Title: Proteins in lysates of the human yolk-sac tumor cell line 1411H (1 to 347 of 2083)

1411H is a human cell line derived from a yolk-sac tumor, a non-seminomatous germ cell tumor that arises through differentiation of embryonal carcinoma cells. Cultured cells were washed, harvested and lysed to profile their cellular proteome. This lysate served as the cellular reference for the same cells' secreted proteins.

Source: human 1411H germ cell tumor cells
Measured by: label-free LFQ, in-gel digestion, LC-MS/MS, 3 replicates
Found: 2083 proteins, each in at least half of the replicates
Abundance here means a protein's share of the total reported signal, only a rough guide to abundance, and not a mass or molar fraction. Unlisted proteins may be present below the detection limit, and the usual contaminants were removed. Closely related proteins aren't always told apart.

ACTG1: 12%; KRT8: 6.7%; KRT18: 3.6%; KRT19: 3.5%; H2BC13/H2BC14/H2BC15/…: 1.8%; HNRNPA2B1: 1.7%; HNRNPA1/HNRNPA1L2: 1.6%; PDIA3: 1.5%; NPM1: 1.5%; HSPA5: 1.2%.
H2AC20/H2AC18: 1.1%; HSPD1: 1%; P4HB: 0.88%; HNRNPH1: 0.85%; HSP90B1: 0.7%; NCL: 0.69%; HNRNPU: 0.68%; ANXA2/ANXA2P2: 0.65%; HNRNPK: 0.65%; CALR: 0.65%.
SFPQ: 0.65%; MDH2: 0.54%; PDIA6: 0.53%; SERPINH1: 0.51%; HSPA8: 0.51%; SLC2A3/SLC2A14: 0.5%; HNRNPC: 0.49%; HNRNPM: 0.49%; FLNA: 0.48%; HNRNPA3: 0.48%.
LRPPRC: 0.46%; DHX9: 0.46%; PTBP1: 0.45%; ATP5F1A: 0.44%; GANAB: 0.42%; HSPA9: 0.41%; CLTC: 0.41%; NONO: 0.41%; HNRNPL: 0.4%; ATP5F1B: 0.4%.
DDX17: 0.39%; PDIA4: 0.39%; PHB1: 0.38%; PHB2: 0.36%; MATR3: 0.35%; CANX: 0.34%; HNRNPD: 0.33%; EZR: 0.33%; EEF1A1/EEF1A1P5: 0.33%; SPTAN1: 0.33%.
RRBP1: 0.32%; VDAC1: 0.32%; H3C1: 0.32%; SLC25A5: 0.32%; ILF3: 0.31%; PRKCSH: 0.31%; HSP90AA1: 0.3%; ACTN1: 0.3%; CSE1L: 0.3%; LMNB1: 0.3%.
TFRC: 0.29%; RPN1: 0.26%; H4C1: 0.25%; DDX39B: 0.25%; SPTBN1: 0.24%; SNRNP200: 0.24%; ILF2: 0.24%; GAPDH: 0.24%; GOT2: 0.24%; TUFM: 0.23%.
PPIB: 0.23%; FUS: 0.22%; SRSF1: 0.22%; ATP1A1: 0.22%; FN1: 0.22%; DDX5: 0.21%; RPS27A/UBC: 0.21%; EPCAM: 0.2%; AHNAK: 0.2%; GLUD1: 0.19%.
VCP: 0.19%; SHMT2: 0.19%; COQ6: 0.19%; SLC3A2: 0.19%; ENO1: 0.18%; PLEC: 0.18%; LMNB2: 0.18%; VDAC2: 0.18%; HNRNPAB: 0.17%; TRIM28: 0.17%.
STOML2: 0.17%; H2BC21/H2BC3/H2BC17/…: 0.16%; KHSRP: 0.16%; FLNB: 0.16%; IGF2BP1: 0.16%; HNRNPA0: 0.16%; HADHA: 0.16%; XRCC5: 0.16%; PARP1: 0.16%; EIF4A3: 0.16%.
SF3B3: 0.15%; ALDH18A1: 0.15%; TUBA1B/TUBA4A: 0.15%; PRKDC: 0.15%; SRSF3: 0.15%; PRPF19: 0.15%; PRDX3: 0.15%; KHDRBS1: 0.15%; IGF2R: 0.14%; LIN28A: 0.14%.
MTHFD1L: 0.14%; EFTUD2: 0.14%; VIL1: 0.14%; SRSF7: 0.14%; SF3B1: 0.14%; CCT2: 0.14%; SYNCRIP: 0.14%; RBBP4: 0.13%; HNRNPR: 0.13%; TUBB4B/TUBB4A: 0.13%.
ACTN4: 0.13%; ELAVL1: 0.13%; RACK1: 0.13%; HSP90AB1: 0.13%; PABPC1: 0.13%; MYH9: 0.13%; RAB21: 0.13%; DBN1: 0.13%; SAFB: 0.13%; RPN2: 0.12%.
RAB1A: 0.12%; SNRPD2: 0.12%; CTSD: 0.12%; TPI1: 0.12%; LONP1: 0.12%; TCP1: 0.12%; HYOU1: 0.12%; HSD17B10: 0.12%; RTN4: 0.12%; RPSA: 0.12%.
HSPE1: 0.11%; XRCC6: 0.11%; CKAP4: 0.11%; PRPF8: 0.11%; RALY: 0.11%; RBMX/RBMXL1: 0.11%; EEF1G: 0.11%; RAN: 0.11%; RAB7A: 0.11%; ERO1A: 0.11%.
SF3A1: 0.11%; HNRNPH3: 0.11%; C1QBP: 0.1%; NPC2: 0.1%; PRDX4: 0.1%; FSCN1: 0.1%; OAT: 0.1%; BSG: 0.099%; PYCR1: 0.099%; TMPO: 0.099%.
TPM3: 0.098%; SF3B2: 0.098%; PRDX1: 0.097%; EEF2: 0.096%; DDOST: 0.095%; HSD17B4: 0.095%; RPL4: 0.093%; RCC1: 0.093%; RBM14: 0.093%; ECHS1: 0.092%.
THRAP3: 0.092%; TRA2B: 0.092%; SLC25A13: 0.09%; DLST: 0.089%; SNRPA: 0.089%; ERP29: 0.089%; KTN1: 0.088%; HSPA1B/HSPA1A: 0.087%; ACAA2: 0.087%; HNRNPF: 0.086%.
HADHB: 0.086%; SLC25A3: 0.086%; YBX1: 0.085%; PKM: 0.083%; ALDH1B1: 0.083%; DDB1: 0.082%; IMMT: 0.081%; APMAP: 0.081%; MYH10: 0.079%; GTF2I: 0.079%.
ALDOA: 0.079%; ATP2A2: 0.079%; RPL3: 0.078%; HNRNPUL2: 0.078%; SRSF6: 0.078%; CFL1: 0.077%; PCBP1: 0.076%; SNRPN/SNRPB: 0.075%; TRAP1: 0.075%; SNRPD3: 0.074%.
MYDGF: 0.074%; AK3: 0.074%; RPLP0/RPLP0P6: 0.073%; ACO2: 0.072%; HM13: 0.071%; RPL12: 0.071%; SLC7A5: 0.07%; PNPT1: 0.07%; F11R: 0.069%; SND1: 0.069%.
IARS2: 0.069%; SRRM2: 0.069%; U2AF2: 0.068%; ERH: 0.068%; NUMA1: 0.068%; TMX1: 0.068%; ANXA6: 0.068%; SLC25A6: 0.067%; FUBP3: 0.066%; CYCS: 0.066%.
DHX15: 0.066%; RPS3: 0.066%; RAB11B/RAB11A: 0.065%; TARDBP: 0.065%; NOMO2/NOMO3: 0.063%; ATP5PO: 0.062%; APOE: 0.062%; SNRNP70: 0.062%; TPR: 0.061%; TMEM43: 0.061%.
PPIA: 0.061%; PPP1CA: 0.06%; UQCRC2: 0.06%; BCLAF1: 0.06%; NUP210: 0.06%; OPA1: 0.058%; YWHAQ: 0.058%; ALDH6A1: 0.058%; ACIN1: 0.058%; TP53BP1: 0.057%.
LRRC59: 0.057%; CBX3: 0.056%; CTNNA1: 0.056%; RBM25: 0.055%; NUDT21: 0.055%; RPL5: 0.055%; FASN: 0.055%; LAMP1: 0.054%; CALU: 0.054%; YWHAE: 0.053%.
YWHAZ: 0.053%; SFXN1: 0.053%; CCT4: 0.053%; PUF60: 0.052%; SMU1: 0.052%; SLC16A1: 0.052%; PDHB: 0.052%; SOD2: 0.052%; ADAR: 0.052%; ALDH2: 0.051%.
SNRPD1: 0.051%; NME2: 0.051%; PCK2: 0.051%; LMAN2: 0.05%; PDHA1: 0.05%; CCT8: 0.05%; RUVBL1: 0.049%; DDX3X: 0.049%; FXR1: 0.049%; RPL6: 0.049%.
RAB2A: 0.049%; LDHB: 0.048%; RUVBL2: 0.048%; SUPT16H: 0.048%; SRSF9: 0.048%; SCP2: 0.048%; RAB6A: 0.048%; UQCRC1: 0.047%; EWSR1: 0.047%; PCNA: 0.047%.
COPA: 0.047%; KPNB1: 0.047%; CS: 0.047%; SLC25A24: 0.047%; MACROH2A2: 0.046%; RPL15: 0.046%; ECI1: 0.046%; HNRNPDL: 0.045%; ERP44: 0.045%; TIMM44: 0.045%.
GLS: 0.045%; SF3A3: 0.045%; SSRP1: 0.045%; COPB2: 0.045%; HACD3: 0.045%; CCT7: 0.045%; RCN2: 0.045%; DLD: 0.044%; RBM4: 0.043%; SRSF2: 0.043%.
PSPC1: 0.043%; HNRNPUL1: 0.043%; P3H2: 0.042%; GNB1: 0.042%; SMARCC1: 0.042%; RANBP2: 0.042%; RPS7: 0.042%; FBL: 0.041%; IQGAP1: 0.041%; TOMM22: 0.04%.
TMED10: 0.04%; EEF1D: 0.04%; RAB5C: 0.04%; AHCY: 0.04%; CPSF6: 0.04%; IGF2BP2: 0.04%; DIABLO: 0.04%; HDAC1: 0.04%; CKB: 0.04%; PYCR2: 0.039%.
MYO1B: 0.039%; HDLBP: 0.038%; LETM1: 0.038%; P4HA1: 0.038%; SDHA: 0.038%; RBM8A: 0.038%; PFN1: 0.038%; NHERF1: 0.037%; SNRNP40: 0.037%; FUBP1: 0.037%.
OGDH: 0.037%; TOR1AIP1: 0.037%; SARNP: 0.037%; CCT3: 0.037%; AP2B1: 0.037%; RPL11: 0.037%; YLPM1: 0.037%; S100A10: 0.036%; DDX42: 0.036%; U2AF1/U2AF1L4: 0.036%.
CYB5R3: 0.036%; RPL13: 0.036%; HEATR1: 0.036%; RPS8: 0.036%; AGPS: 0.036%; RAB10: 0.036%; PABPN1: 0.036%.

Cytoplasmic actin and the simple-epithelial keratins 8, 18 and 19 lead the list, which fits the epithelial character of yolk-sac tumor cells. Below them, histones, many heterogeneous nuclear ribonucleoproteins and ER chaperones such as BiP, calreticulin and several protein disulfide-isomerases dominate.